## Proteins in formalin-fixed, paraffin-embedded human lung cancer tissue [1-207 of 7069]

Archived clinical lung tumour specimens, some surgically resected and some from diagnostic core-needle or forceps biopsies, were preserved by formalin fixation and paraffin embedding as in routine pathology. Sections were macrodissected to remove regions a pathologist judged to be non-tumour, and their proteins were extracted and measured by label-free data-independent acquisition mass spectrometry. The specimens span more than one histological type of lung cancer.

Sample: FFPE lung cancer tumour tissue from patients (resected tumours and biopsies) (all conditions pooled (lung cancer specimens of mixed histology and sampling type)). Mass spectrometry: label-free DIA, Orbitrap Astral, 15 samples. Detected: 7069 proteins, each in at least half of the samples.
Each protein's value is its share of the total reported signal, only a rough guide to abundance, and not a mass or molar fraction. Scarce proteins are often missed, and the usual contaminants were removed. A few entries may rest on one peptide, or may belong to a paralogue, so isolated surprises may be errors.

{"rank": 1, "gene": "HBB", "protein_name": "Hemoglobin subunit beta", "amount (%)": 14, "seen_in": "15/15"}
{"rank": 2, "gene": "ACTB", "protein_name": "Actin, cytoplasmic 1", "amount (%)": 6.3, "seen_in": "15/15"}
{"rank": 3, "gene": "ALB", "protein_name": "Albumin", "amount (%)": 3.5, "seen_in": "15/15"}
{"rank": 4, "gene": "COL1A1", "protein_name": "Collagen alpha-1(I) chain", "amount (%)": 1.4, "seen_in": "15/15"}
{"rank": 5, "gene": "S100A6", "protein_name": "Protein S100-A6", "amount (%)": 1.3, "seen_in": "15/15"}
{"rank": 6, "gene": "H3-2", "protein_name": "H3.2 histone (putative)", "amount (%)": 0.8, "seen_in": "15/15"}
{"rank": 7, "gene": "IGHG1", "protein_name": "Immunoglobulin heavy constant gamma 1", "amount (%)": 0.77, "seen_in": "15/15"}
{"rank": 8, "gene": "VIM", "protein_name": "Vimentin", "amount (%)": 0.75, "seen_in": "15/15"}
{"rank": 9, "gene": "COL1A2", "protein_name": "Collagen alpha-2(I) chain", "amount (%)": 0.67, "seen_in": "15/15"}
{"rank": 10, "gene": "H1-4", "protein_name": "Histone H1.4", "amount (%)": 0.65, "seen_in": "15/15"}
{"rank": 11, "gene": "EEF1A1", "protein_name": "Elongation factor 1-alpha 1", "amount (%)": 0.61, "seen_in": "15/15"}
{"rank": 12, "gene": "GAPDH", "protein_name": "Glyceraldehyde-3-phosphate dehydrogenase", "amount (%)": 0.53, "seen_in": "15/15"}
{"rank": 13, "gene": "PRDX1", "protein_name": "Peroxiredoxin-1", "amount (%)": 0.53, "seen_in": "15/15"}
{"rank": 14, "gene": "IGHA1", "protein_name": "Immunoglobulin heavy constant alpha 1", "amount (%)": 0.5, "seen_in": "15/15"}
{"rank": 15, "gene": "FGA", "protein_name": "Fibrinogen alpha chain", "amount (%)": 0.46, "seen_in": "15/15"}
{"rank": 16, "gene": "PPIA", "protein_name": "Peptidyl-prolyl cis-trans isomerase A", "amount (%)": 0.46, "seen_in": "15/15"}
{"rank": 17, "gene": "HBD", "protein_name": "Hemoglobin subunit delta", "amount (%)": 0.42, "seen_in": "15/15"}
{"rank": 18, "gene": "KRT19", "protein_name": "Keratin, type I cytoskeletal 19", "amount (%)": 0.41, "seen_in": "15/15"}
{"rank": 19, "gene": "MYL6", "protein_name": "Myosin light polypeptide 6", "amount (%)": 0.39, "seen_in": "15/15"}
{"rank": 20, "gene": "S100A11", "protein_name": "Protein S100-A11", "amount (%)": 0.39, "seen_in": "15/15"}
{"rank": 21, "gene": "KRT8", "protein_name": "Keratin, type II cytoskeletal 8", "amount (%)": 0.38, "seen_in": "15/15"}
{"rank": 22, "gene": "NOP56", "protein_name": "Nucleolar protein 56", "amount (%)": 0.38, "seen_in": "15/15"}
{"rank": 23, "gene": "ENO1", "protein_name": "Alpha-enolase", "amount (%)": 0.37, "seen_in": "15/15"}
{"rank": 24, "gene": "TPM3", "protein_name": "Tropomyosin alpha-3 chain", "amount (%)": 0.37, "seen_in": "15/15"}
{"rank": 25, "gene": "TUBB4B", "protein_name": "Tubulin beta-4B chain", "amount (%)": 0.35, "seen_in": "15/15"}
{"rank": 26, "gene": "ANXA2", "protein_name": "Annexin A2", "amount (%)": 0.33, "seen_in": "15/15"}
{"rank": 27, "gene": "PKM", "protein_name": "Pyruvate kinase PKM", "amount (%)": 0.32, "seen_in": "15/15"}
{"rank": 28, "gene": "PRDX2", "protein_name": "Peroxiredoxin-2", "amount (%)": 0.32, "seen_in": "15/15"}
{"rank": 29, "gene": "TAGLN2", "protein_name": "Transgelin-2", "amount (%)": 0.32, "seen_in": "15/15"}
{"rank": 30, "gene": "FGG", "protein_name": "Fibrinogen gamma chain", "amount (%)": 0.31, "seen_in": "15/15"}
{"rank": 31, "gene": "FGB", "protein_name": "Fibrinogen beta chain", "amount (%)": 0.29, "seen_in": "15/15"}
{"rank": 32, "gene": "ANXA5", "protein_name": "Annexin A5", "amount (%)": 0.27, "seen_in": "15/15"}
{"rank": 33, "gene": "HNRNPA2B1", "protein_name": "Heterogeneous nuclear ribonucleoproteins A2/B1", "amount (%)": 0.26, "seen_in": "15/15"}
{"rank": 34, "gene": "TMSB4X", "protein_name": "Thymosin beta-4", "amount (%)": 0.26, "seen_in": "14/15"}
{"rank": 35, "gene": "FTL", "protein_name": "Ferritin light chain", "amount (%)": 0.26, "seen_in": "15/15"}
{"rank": 36, "gene": "COL3A1", "protein_name": "Collagen alpha-1(III) chain", "amount (%)": 0.26, "seen_in": "15/15"}
{"rank": 37, "gene": "ALDOA", "protein_name": "Fructose-bisphosphate aldolase A", "amount (%)": 0.24, "seen_in": "15/15"}
{"rank": 38, "gene": "IGKC", "protein_name": "Immunoglobulin kappa constant", "amount (%)": 0.24, "seen_in": "15/15"}
{"rank": 39, "gene": "HSPA8", "protein_name": "Heat shock cognate 71 kDa protein", "amount (%)": 0.24, "seen_in": "15/15"}
{"rank": 40, "gene": "CFL1", "protein_name": "Cofilin-1", "amount (%)": 0.23, "seen_in": "15/15"}
{"rank": 41, "gene": "YWHAB", "protein_name": "14-3-3 protein beta/alpha", "amount (%)": 0.22, "seen_in": "15/15"}
{"rank": 42, "gene": "APCS", "protein_name": "Serum amyloid P-component", "amount (%)": 0.22, "seen_in": "15/15"}
{"rank": 43, "gene": "LMNA", "protein_name": "Prelamin-A/C", "amount (%)": 0.22, "seen_in": "15/15"}
{"rank": 44, "gene": "PFN1", "protein_name": "Profilin-1", "amount (%)": 0.22, "seen_in": "15/15"}
{"rank": 45, "gene": "APOA1", "protein_name": "Apolipoprotein A-I", "amount (%)": 0.22, "seen_in": "15/15"}
{"rank": 46, "gene": "HSPB1", "protein_name": "Heat shock protein beta-1", "amount (%)": 0.22, "seen_in": "15/15"}
{"rank": 47, "gene": "KRT18", "protein_name": "Keratin, type I cytoskeletal 18", "amount (%)": 0.2, "seen_in": "15/15"}
{"rank": 48, "gene": "HSPA5", "protein_name": "Endoplasmic reticulum chaperone BiP", "amount (%)": 0.19, "seen_in": "15/15"}
{"rank": 49, "gene": "PGK1", "protein_name": "Phosphoglycerate kinase 1", "amount (%)": 0.19, "seen_in": "15/15"}
{"rank": 50, "gene": "ATP5F1A", "protein_name": "ATP synthase F(1) complex subunit alpha, mitochondrial", "amount (%)": 0.19, "seen_in": "15/15"}
{"rank": 51, "gene": "TPI1", "protein_name": "Triosephosphate isomerase", "amount (%)": 0.18, "seen_in": "15/15"}
{"rank": 52, "gene": "PSAP", "protein_name": "Prosaposin", "amount (%)": 0.17, "seen_in": "15/15"}
{"rank": 53, "gene": "TAGLN", "protein_name": "Transgelin", "amount (%)": 0.17, "seen_in": "15/15"}
{"rank": 54, "gene": "HSP90AB1", "protein_name": "Heat shock protein HSP 90-beta", "amount (%)": 0.17, "seen_in": "15/15"}
{"rank": 55, "gene": "TPM2", "protein_name": "Tropomyosin beta chain", "amount (%)": 0.16, "seen_in": "15/15"}
{"rank": 56, "gene": "CTSD", "protein_name": "Cathepsin D", "amount (%)": 0.16, "seen_in": "15/15"}
{"rank": 57, "gene": "S100A4", "protein_name": "Protein S100-A4", "amount (%)": 0.16, "seen_in": "15/15"}
{"rank": 58, "gene": "TKT", "protein_name": "Transketolase", "amount (%)": 0.16, "seen_in": "15/15"}
{"rank": 59, "gene": "YWHAZ", "protein_name": "14-3-3 protein zeta/delta", "amount (%)": 0.16, "seen_in": "15/15"}
{"rank": 60, "gene": "GSN", "protein_name": "Gelsolin", "amount (%)": 0.16, "seen_in": "15/15"}
{"rank": 61, "gene": "LDHA", "protein_name": "L-lactate dehydrogenase A chain", "amount (%)": 0.16, "seen_in": "15/15"}
{"rank": 62, "gene": "S100A9", "protein_name": "Protein S100-A9", "amount (%)": 0.15, "seen_in": "15/15"}
{"rank": 63, "gene": "CA1", "protein_name": "Carbonic anhydrase 1", "amount (%)": 0.15, "seen_in": "15/15"}
{"rank": 64, "gene": "GSTP1", "protein_name": "Glutathione S-transferase P", "amount (%)": 0.15, "seen_in": "15/15"}
{"rank": 65, "gene": "ARL6IP6", "protein_name": "ADP-ribosylation factor-like protein 6-interacting protein 6", "amount (%)": 0.15, "seen_in": "15/15"}
{"rank": 66, "gene": "B2M", "protein_name": "Beta-2-microglobulin", "amount (%)": 0.14, "seen_in": "15/15"}
{"rank": 67, "gene": "S100A10", "protein_name": "Protein S100-A10", "amount (%)": 0.14, "seen_in": "15/15"}
{"rank": 68, "gene": "SLC25A6", "protein_name": "ADP/ATP translocase 3", "amount (%)": 0.14, "seen_in": "15/15"}
{"rank": 69, "gene": "P4HB", "protein_name": "Protein disulfide-isomerase", "amount (%)": 0.14, "seen_in": "15/15"}
{"rank": 70, "gene": "TIMP3", "protein_name": "Metalloproteinase inhibitor 3", "amount (%)": 0.14, "seen_in": "15/15"}
{"rank": 71, "gene": "PPIB", "protein_name": "Peptidyl-prolyl cis-trans isomerase B", "amount (%)": 0.13, "seen_in": "15/15"}
{"rank": 72, "gene": "TPM4", "protein_name": "Tropomyosin alpha-4 chain", "amount (%)": 0.13, "seen_in": "15/15"}
{"rank": 73, "gene": "OSBP", "protein_name": "Oxysterol-binding protein 1", "amount (%)": 0.13, "seen_in": "15/15"}
{"rank": 74, "gene": "HNRNPK", "protein_name": "Heterogeneous nuclear ribonucleoprotein K", "amount (%)": 0.13, "seen_in": "15/15"}
{"rank": 75, "gene": "TGM2", "protein_name": "Protein-glutamine gamma-glutamyltransferase 2", "amount (%)": 0.13, "seen_in": "15/15"}
{"rank": 76, "gene": "COL6A2", "protein_name": "Collagen alpha-2(VI) chain", "amount (%)": 0.13, "seen_in": "15/15"}
{"rank": 77, "gene": "FLNA", "protein_name": "Filamin-A", "amount (%)": 0.12, "seen_in": "15/15"}
{"rank": 78, "gene": "ACTN1", "protein_name": "Alpha-actinin-1", "amount (%)": 0.12, "seen_in": "15/15"}
{"rank": 79, "gene": "KRT7", "protein_name": "Keratin, type II cytoskeletal 7", "amount (%)": 0.12, "seen_in": "15/15"}
{"rank": 80, "gene": "IGKV3-20", "protein_name": "Immunoglobulin kappa variable 3-20", "amount (%)": 0.12, "seen_in": "15/15"}
{"rank": 81, "gene": "IGLL5", "protein_name": "Immunoglobulin lambda-like polypeptide 5", "amount (%)": 0.12, "seen_in": "15/15"}
{"rank": 82, "gene": "FBN1", "protein_name": "Fibrillin-1", "amount (%)": 0.12, "seen_in": "15/15"}
{"rank": 83, "gene": "ATP5F1B", "protein_name": "ATP synthase F(1) complex subunit beta, mitochondrial", "amount (%)": 0.12, "seen_in": "15/15"}
{"rank": 84, "gene": "LGALS1", "protein_name": "Galectin-1", "amount (%)": 0.12, "seen_in": "15/15"}
{"rank": 85, "gene": "MSN", "protein_name": "Moesin", "amount (%)": 0.12, "seen_in": "15/15"}
{"rank": 86, "gene": "TUBB", "protein_name": "Tubulin beta chain", "amount (%)": 0.12, "seen_in": "15/15"}
{"rank": 87, "gene": "IGHG2", "protein_name": "Immunoglobulin heavy constant gamma 2", "amount (%)": 0.12, "seen_in": "15/15"}
{"rank": 88, "gene": "COL6A1", "protein_name": "Collagen alpha-1(VI) chain", "amount (%)": 0.12, "seen_in": "15/15"}
{"rank": 89, "gene": "HSP90B1", "protein_name": "Endoplasmin", "amount (%)": 0.11, "seen_in": "15/15"}
{"rank": 90, "gene": "RDX", "protein_name": "Radixin", "amount (%)": 0.11, "seen_in": "15/15"}
{"rank": 91, "gene": "NPM1", "protein_name": "Nucleophosmin", "amount (%)": 0.11, "seen_in": "15/15"}
{"rank": 92, "gene": "HMGN2", "protein_name": "Non-histone chromosomal protein HMG-17", "amount (%)": 0.11, "seen_in": "15/15"}
{"rank": 93, "gene": "TF", "protein_name": "Serotransferrin", "amount (%)": 0.11, "seen_in": "15/15"}
{"rank": 94, "gene": "MYH9", "protein_name": "Myosin-9", "amount (%)": 0.11, "seen_in": "15/15"}
{"rank": 95, "gene": "CD151", "protein_name": "CD151 antigen", "amount (%)": 0.11, "seen_in": "15/15"}
{"rank": 96, "gene": "COL6A3", "protein_name": "Collagen alpha-3(VI) chain", "amount (%)": 0.11, "seen_in": "15/15"}
{"rank": 97, "gene": "LGALS3", "protein_name": "Galectin-3", "amount (%)": 0.11, "seen_in": "15/15"}
{"rank": 98, "gene": "BLVRB", "protein_name": "Flavin reductase (NADPH)", "amount (%)": 0.11, "seen_in": "15/15"}
{"rank": 99, "gene": "S100A8", "protein_name": "Protein S100-A8", "amount (%)": 0.11, "seen_in": "15/15"}
{"rank": 100, "gene": "ALDH2", "protein_name": "Aldehyde dehydrogenase, mitochondrial", "amount (%)": 0.11, "seen_in": "15/15"}
{"rank": 101, "gene": "LMNB1", "protein_name": "Lamin-B1", "amount (%)": 0.11, "seen_in": "15/15"}
{"rank": 102, "gene": "MYH10", "protein_name": "Myosin-10", "amount (%)": 0.11, "seen_in": "15/15"}
{"rank": 103, "gene": "AGR2", "protein_name": "Anterior gradient protein 2 homolog", "amount (%)": 0.11, "seen_in": "15/15"}
{"rank": 104, "gene": "PDIA3", "protein_name": "Protein disulfide-isomerase A3", "amount (%)": 0.1, "seen_in": "15/15"}
{"rank": 105, "gene": "MDH2", "protein_name": "Malate dehydrogenase, mitochondrial", "amount (%)": 0.1, "seen_in": "15/15"}
{"rank": 106, "gene": "MRPS21", "protein_name": "Small ribosomal subunit protein bS21m", "amount (%)": 0.1, "seen_in": "15/15"}
{"rank": 107, "gene": "PSMD2", "protein_name": "26S proteasome non-ATPase regulatory subunit 2", "amount (%)": 0.1, "seen_in": "15/15"}
{"rank": 108, "gene": "SERPINA1", "protein_name": "Alpha-1-antitrypsin", "amount (%)": 0.1, "seen_in": "15/15"}
{"rank": 109, "gene": "AHNAK", "protein_name": "Neuroblast differentiation-associated protein AHNAK", "amount (%)": 0.1, "seen_in": "15/15"}
{"rank": 110, "gene": "BGN", "protein_name": "Biglycan", "amount (%)": 0.1, "seen_in": "15/15"}
{"rank": 111, "gene": "TXN", "protein_name": "Thioredoxin", "amount (%)": 0.099, "seen_in": "15/15"}
{"rank": 112, "gene": "NCBP2AS2", "protein_name": "Protein NCBP2AS2", "amount (%)": 0.098, "seen_in": "12/15"}
{"rank": 113, "gene": "LYZ", "protein_name": "Lysozyme C", "amount (%)": 0.097, "seen_in": "15/15"}
{"rank": 114, "gene": "FN1", "protein_name": "Fibronectin", "amount (%)": 0.097, "seen_in": "15/15"}
{"rank": 115, "gene": "ANXA1", "protein_name": "Annexin A1", "amount (%)": 0.096, "seen_in": "15/15"}
{"rank": 116, "gene": "CLU", "protein_name": "Clusterin", "amount (%)": 0.094, "seen_in": "15/15"}
{"rank": 117, "gene": "WASL", "protein_name": "Actin nucleation-promoting factor WASL", "amount (%)": 0.093, "seen_in": "15/15"}
{"rank": 118, "gene": "CYHR1", "protein_name": "cysteine and histidine rich 1", "amount (%)": 0.092, "seen_in": "9/15"}
{"rank": 119, "gene": "RPS20", "protein_name": "Small ribosomal subunit protein uS10", "amount (%)": 0.092, "seen_in": "15/15"}
{"rank": 120, "gene": "PRDX6", "protein_name": "Peroxiredoxin-6", "amount (%)": 0.092, "seen_in": "15/15"}
{"rank": 121, "gene": "XPR1", "protein_name": "Solute carrier family 53 member 1", "amount (%)": 0.091, "seen_in": "11/15"}
{"rank": 122, "gene": "HSPE1", "protein_name": "10 kDa heat shock protein, mitochondrial", "amount (%)": 0.09, "seen_in": "15/15"}
{"rank": 123, "gene": "MYH11", "protein_name": "Myosin-11", "amount (%)": 0.09, "seen_in": "15/15"}
{"rank": 124, "gene": "RPLP2", "protein_name": "Large ribosomal subunit protein P2", "amount (%)": 0.09, "seen_in": "15/15"}
{"rank": 125, "gene": "PEBP1", "protein_name": "Phosphatidylethanolamine-binding protein 1", "amount (%)": 0.087, "seen_in": "15/15"}
{"rank": 126, "gene": "LDHB", "protein_name": "L-lactate dehydrogenase B chain", "amount (%)": 0.086, "seen_in": "15/15"}
{"rank": 127, "gene": "SOD2", "protein_name": "Superoxide dismutase [Mn], mitochondrial", "amount (%)": 0.086, "seen_in": "15/15"}
{"rank": 128, "gene": "ACTR2", "protein_name": "Actin-related protein 2", "amount (%)": 0.085, "seen_in": "15/15"}
{"rank": 129, "gene": "HLA-DRB1", "protein_name": "HLA class II histocompatibility antigen, DRB1 beta chain", "amount (%)": 0.085, "seen_in": "15/15"}
{"rank": 130, "gene": "DPYSL3", "protein_name": "Dihydropyrimidinase-related protein 3", "amount (%)": 0.084, "seen_in": "15/15"}
{"rank": 131, "gene": "HNRNPC", "protein_name": "Heterogeneous nuclear ribonucleoproteins C1/C2", "amount (%)": 0.083, "seen_in": "15/15"}
{"rank": 132, "gene": "NAPSA", "protein_name": "Napsin-A", "amount (%)": 0.083, "seen_in": "14/15"}
{"rank": 133, "gene": "RPSA", "protein_name": "Small ribosomal subunit protein uS2", "amount (%)": 0.083, "seen_in": "15/15"}
{"rank": 134, "gene": "HK1", "protein_name": "Hexokinase-1", "amount (%)": 0.082, "seen_in": "15/15"}
{"rank": 135, "gene": "CALR", "protein_name": "Calreticulin", "amount (%)": 0.082, "seen_in": "15/15"}
{"rank": 136, "gene": "EIF5A", "protein_name": "Eukaryotic translation initiation factor 5A-1", "amount (%)": 0.08, "seen_in": "15/15"}
{"rank": 137, "gene": "VTN", "protein_name": "Vitronectin", "amount (%)": 0.08, "seen_in": "15/15"}
{"rank": 138, "gene": "HP", "protein_name": "Haptoglobin", "amount (%)": 0.08, "seen_in": "15/15"}
{"rank": 139, "gene": "LUM", "protein_name": "Lumican", "amount (%)": 0.079, "seen_in": "15/15"}
{"rank": 140, "gene": "TALDO1", "protein_name": "Transaldolase", "amount (%)": 0.079, "seen_in": "15/15"}
{"rank": 141, "gene": "HLA-DRA", "protein_name": "HLA class II histocompatibility antigen, DR alpha chain", "amount (%)": 0.079, "seen_in": "15/15"}
{"rank": 142, "gene": "SSB", "protein_name": "Lupus La protein", "amount (%)": 0.078, "seen_in": "15/15"}
{"rank": 143, "gene": "CARHSP1", "protein_name": "Calcium-regulated heat-stable protein 1", "amount (%)": 0.078, "seen_in": "15/15"}
{"rank": 144, "gene": "FTH1", "protein_name": "Ferritin heavy chain", "amount (%)": 0.077, "seen_in": "15/15"}
{"rank": 145, "gene": "PCBP2", "protein_name": "Poly(rC)-binding protein 2", "amount (%)": 0.077, "seen_in": "15/15"}
{"rank": 146, "gene": "HNRNPA1", "protein_name": "Heterogeneous nuclear ribonucleoprotein A1", "amount (%)": 0.077, "seen_in": "12/15"}
{"rank": 147, "gene": "CYB5R3", "protein_name": "NADH-cytochrome b5 reductase 3", "amount (%)": 0.076, "seen_in": "15/15"}
{"rank": 148, "gene": "CANX", "protein_name": "Calnexin", "amount (%)": 0.075, "seen_in": "15/15"}
{"rank": 149, "gene": "RACK1", "protein_name": "Small ribosomal subunit protein RACK1", "amount (%)": 0.074, "seen_in": "15/15"}
{"rank": 150, "gene": "DIABLO", "protein_name": "Diablo IAP-binding mitochondrial protein", "amount (%)": 0.074, "seen_in": "15/15"}
{"rank": 151, "gene": "CAPZB", "protein_name": "F-actin-capping protein subunit beta", "amount (%)": 0.074, "seen_in": "15/15"}
{"rank": 152, "gene": "ADH1B", "protein_name": "All-trans-retinol dehydrogenase [NAD(+)] ADH1B", "amount (%)": 0.073, "seen_in": "15/15"}
{"rank": 153, "gene": "RPS25", "protein_name": "Small ribosomal subunit protein eS25", "amount (%)": 0.072, "seen_in": "15/15"}
{"rank": 154, "gene": "H1-0", "protein_name": "Histone H1.0", "amount (%)": 0.072, "seen_in": "15/15"}
{"rank": 155, "gene": "RPS14", "protein_name": "Small ribosomal subunit protein uS11", "amount (%)": 0.072, "seen_in": "15/15"}
{"rank": 156, "gene": "CSRP1", "protein_name": "Cysteine and glycine-rich protein 1", "amount (%)": 0.072, "seen_in": "15/15"}
{"rank": 157, "gene": "H1-5", "protein_name": "Histone H1.5", "amount (%)": 0.072, "seen_in": "15/15"}
{"rank": 158, "gene": "LASP1", "protein_name": "LIM and SH3 domain protein 1", "amount (%)": 0.072, "seen_in": "15/15"}
{"rank": 159, "gene": "MRM3", "protein_name": "rRNA methyltransferase 3, mitochondrial", "amount (%)": 0.071, "seen_in": "15/15"}
{"rank": 160, "gene": "PLS3", "protein_name": "Plastin-3", "amount (%)": 0.071, "seen_in": "15/15"}
{"rank": 161, "gene": "HLA-A", "protein_name": "HLA class I histocompatibility antigen, A alpha chain", "amount (%)": 0.071, "seen_in": "15/15"}
{"rank": 162, "gene": "DCN", "protein_name": "Decorin", "amount (%)": 0.071, "seen_in": "15/15"}
{"rank": 163, "gene": "CLTC", "protein_name": "Clathrin heavy chain 1", "amount (%)": 0.071, "seen_in": "15/15"}
{"rank": 164, "gene": "HNRNPU", "protein_name": "Heterogeneous nuclear ribonucleoprotein U", "amount (%)": 0.071, "seen_in": "15/15"}
{"rank": 165, "gene": "ATP5IF1", "protein_name": "ATPase inhibitor, mitochondrial", "amount (%)": 0.07, "seen_in": "15/15"}
{"rank": 166, "gene": "CYB5A", "protein_name": "Cytochrome b5", "amount (%)": 0.07, "seen_in": "15/15"}
{"rank": 167, "gene": "PRDX5", "protein_name": "Peroxiredoxin-5, mitochondrial", "amount (%)": 0.07, "seen_in": "15/15"}
{"rank": 168, "gene": "RPS18", "protein_name": "Small ribosomal subunit protein uS13", "amount (%)": 0.07, "seen_in": "15/15"}
{"rank": 169, "gene": "CORO1A", "protein_name": "Coronin-1A", "amount (%)": 0.07, "seen_in": "15/15"}
{"rank": 170, "gene": "SPTLC2", "protein_name": "Serine palmitoyltransferase 2", "amount (%)": 0.069, "seen_in": "15/15"}
{"rank": 171, "gene": "RPS3A", "protein_name": "Small ribosomal subunit protein eS1", "amount (%)": 0.069, "seen_in": "15/15"}
{"rank": 172, "gene": "TPM1", "protein_name": "Tropomyosin alpha-1 chain", "amount (%)": 0.068, "seen_in": "15/15"}
{"rank": 173, "gene": "HSP90AA1", "protein_name": "Heat shock protein HSP 90-alpha", "amount (%)": 0.068, "seen_in": "15/15"}
{"rank": 174, "gene": "MT-CO2", "protein_name": "Cytochrome c oxidase subunit 2", "amount (%)": 0.067, "seen_in": "15/15"}
{"rank": 175, "gene": "RAN", "protein_name": "GTP-binding nuclear protein Ran", "amount (%)": 0.067, "seen_in": "15/15"}
{"rank": 176, "gene": "RPS3", "protein_name": "Small ribosomal subunit protein uS3", "amount (%)": 0.067, "seen_in": "15/15"}
{"rank": 177, "gene": "NCL", "protein_name": "Nucleolin", "amount (%)": 0.066, "seen_in": "15/15"}
{"rank": 178, "gene": "RPS19", "protein_name": "Small ribosomal subunit protein eS19", "amount (%)": 0.066, "seen_in": "15/15"}
{"rank": 179, "gene": "HLA-DQA1", "protein_name": "HLA class II histocompatibility antigen, DQ alpha 1 chain", "amount (%)": 0.065, "seen_in": "14/15"}
{"rank": 180, "gene": "SLC4A1", "protein_name": "Band 3 anion transport protein", "amount (%)": 0.065, "seen_in": "15/15"}
{"rank": 181, "gene": "PRELP", "protein_name": "Prolargin", "amount (%)": 0.065, "seen_in": "15/15"}
{"rank": 182, "gene": "HMGB1", "protein_name": "High mobility group protein B1", "amount (%)": 0.065, "seen_in": "15/15"}
{"rank": 183, "gene": "ACTN4", "protein_name": "Alpha-actinin-4", "amount (%)": 0.064, "seen_in": "15/15"}
{"rank": 184, "gene": "BPIFB1", "protein_name": "BPI fold-containing family B member 1", "amount (%)": 0.064, "seen_in": "14/15"}
{"rank": 185, "gene": "RAC1", "protein_name": "Ras-related C3 botulinum toxin substrate 1", "amount (%)": 0.063, "seen_in": "15/15"}
{"rank": 186, "gene": "DCAF8", "protein_name": "DDB1- and CUL4-associated factor 8", "amount (%)": 0.063, "seen_in": "15/15"}
{"rank": 187, "gene": "CDC37", "protein_name": "Hsp90 co-chaperone Cdc37", "amount (%)": 0.063, "seen_in": "15/15"}
{"rank": 188, "gene": "HNRNPA3", "protein_name": "Heterogeneous nuclear ribonucleoprotein A3", "amount (%)": 0.063, "seen_in": "15/15"}
{"rank": 189, "gene": "PARK7", "protein_name": "Parkinson disease protein 7", "amount (%)": 0.062, "seen_in": "15/15"}
{"rank": 190, "gene": "NONO", "protein_name": "Non-POU domain-containing octamer-binding protein", "amount (%)": 0.062, "seen_in": "15/15"}
{"rank": 191, "gene": "PDIA6", "protein_name": "Protein disulfide-isomerase A6", "amount (%)": 0.062, "seen_in": "15/15"}
{"rank": 192, "gene": "PRDX3", "protein_name": "Thioredoxin-dependent peroxide reductase, mitochondrial", "amount (%)": 0.061, "seen_in": "15/15"}
{"rank": 193, "gene": "GPI", "protein_name": "Glucose-6-phosphate isomerase", "amount (%)": 0.061, "seen_in": "15/15"}
{"rank": 194, "gene": "DPYSL2", "protein_name": "Dihydropyrimidinase-related protein 2", "amount (%)": 0.061, "seen_in": "15/15"}
{"rank": 195, "gene": "EEF1G", "protein_name": "Elongation factor 1-gamma", "amount (%)": 0.061, "seen_in": "15/15"}
{"rank": 196, "gene": "RPS13", "protein_name": "Small ribosomal subunit protein uS15", "amount (%)": 0.061, "seen_in": "15/15"}
{"rank": 197, "gene": "SOD1", "protein_name": "Superoxide dismutase [Cu-Zn]", "amount (%)": 0.061, "seen_in": "15/15"}
{"rank": 198, "gene": "SLC1A5", "protein_name": "Neutral amino acid transporter B(0)", "amount (%)": 0.061, "seen_in": "15/15"}
{"rank": 199, "gene": "HSPD1", "protein_name": "60 kDa heat shock protein, mitochondrial", "amount (%)": 0.06, "seen_in": "15/15"}
{"rank": 200, "gene": "ARHGDIB", "protein_name": "Rho GDP-dissociation inhibitor 2", "amount (%)": 0.06, "seen_in": "15/15"}
{"rank": 201, "gene": "RPS4X", "protein_name": "Small ribosomal subunit protein eS4, X isoform", "amount (%)": 0.06, "seen_in": "15/15"}
{"rank": 202, "gene": "TRIOBP", "protein_name": "TRIO and F-actin-binding protein", "amount (%)": 0.059, "seen_in": "15/15"}
{"rank": 203, "gene": "ZMYM4", "protein_name": "Zinc finger MYM-type protein 4", "amount (%)": 0.059, "seen_in": "13/15"}
{"rank": 204, "gene": "HNRNPH1", "protein_name": "Heterogeneous nuclear ribonucleoprotein H", "amount (%)": 0.059, "seen_in": "15/15"}
{"rank": 205, "gene": "ATG16L1", "protein_name": "Autophagy-related protein 16-1", "amount (%)": 0.059, "seen_in": "15/15"}
{"rank": 206, "gene": "EEF2", "protein_name": "Elongation factor 2", "amount (%)": 0.059, "seen_in": "15/15"}
{"rank": 207, "gene": "CAPG", "protein_name": "Macrophage-capping protein", "amount (%)": 0.059, "seen_in": "15/15"}

Blood and plasma proteins rank high, led by haemoglobin beta and albumin, with fibrinogen chains, immunoglobulins, serum amyloid P and apolipoprotein A-I also near the top, as expected for a well-perfused tissue that retains blood. Stromal collagens (types I and III) and vimentin sit alongside the simple-epithelium keratins 8, 18 and 19 typical of carcinoma cells. The material is a mixture of tumour, stroma, immune cells and blood, so not every protein can be attributed to the cancer cells themselves.